== GM3 18:1;O2/16:0 ==

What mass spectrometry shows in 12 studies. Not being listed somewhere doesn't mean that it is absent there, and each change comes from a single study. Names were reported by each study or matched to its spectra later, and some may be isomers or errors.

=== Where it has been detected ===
  blood plasma (Mus musculus) | 3 studies
  blood plasma (Homo sapiens) | 2 studies
  blood plasma (Canis lupus familiaris) | 1 study
  HEK293 cells (Homo sapiens) | 1 study
  aortic valve (Homo sapiens) | 1 study
  HT-1080 cells (Homo sapiens) | 1 study
  C2C12 cells (Mus musculus) | 1 study
  eye (Mus musculus) | 1 study
  heart (Mus musculus) | 1 study
  heart ventricle (Mus musculus) | 1 study
  cultured cells (Trypanosoma brucei brucei) | 1 study

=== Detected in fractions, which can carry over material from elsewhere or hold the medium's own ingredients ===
  kidney cortex, mitochondria (Rattus norvegicus) | 1 study

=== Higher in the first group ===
  fibrotic vs mildly diseased section — tricuspid aortic valve tissue from female patients with fibro-calcific aortic valve disease — 2.8x (n=6)
  calcific vs mildly diseased section — tricuspid aortic valve tissue from female patients with fibro-calcific aortic valve disease — 2.7x (n=6)
  fibrotic vs mildly diseased section — bicuspid aortic valve tissue from female patients with fibro-calcific aortic valve disease — 2.4x (n=4)
  dnPI3K transgene (heterozygous) vs non-transgenic, females — atria of approximately 20-week-old female FVB/N mice — 1.5x (n=10)
  dnPI3K transgene (homozygous) vs non-transgenic, males — atria of approximately 20-week-old male FVB/N mice — 1.5x (n=7)
  dnPI3K transgene (heterozygous) vs non-transgenic, males — atria of approximately 20-week-old male FVB/N mice — 1.9x (n=10)
  infarct region 3 days after ischemia/reperfusion vs sham control — left ventricle heart tissue of mice — 2.9x (n=6)
  infarct region 7 days after ischemia/reperfusion vs sham control — left ventricle heart tissue of mice — 2x (n=6)
  border region 3 days after ischemia/reperfusion vs sham control — left ventricle heart tissue of mice — 2.5x (n=6)
  alkylglycerol diet vs standard chow, in non-transgenic mice — ventricles of 26-week-old female mice — 2.1x (n=11)
  alkylglycerol diet vs standard chow, in dilated cardiomyopathy — ventricles of 26-week-old male mice — 1.6x (n=8)
  alkylglycerol diet vs standard chow, in non-transgenic mice — ventricles of 26-week-old male mice — 2x (n=7)

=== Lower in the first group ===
  MMV688776 (0.5 µM, 5 h) vs DMSO — cultured bloodstream-form Trypanosoma brucei brucei strain 427 cells — 1.7x (n=3)
  MMV688796 (0.5 µM, 5 h) vs DMSO — cultured bloodstream-form Trypanosoma brucei brucei strain 427 cells — 1.7x (n=3)
  MMV688797 (0.5 µM, 5 h) vs DMSO — cultured bloodstream-form Trypanosoma brucei brucei strain 427 cells — 2x (n=4)

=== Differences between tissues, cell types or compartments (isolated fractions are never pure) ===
  infarct vs remote region 3 days after ischemia/reperfusion — left ventricle heart tissue of mice — 2.4x higher (n=6)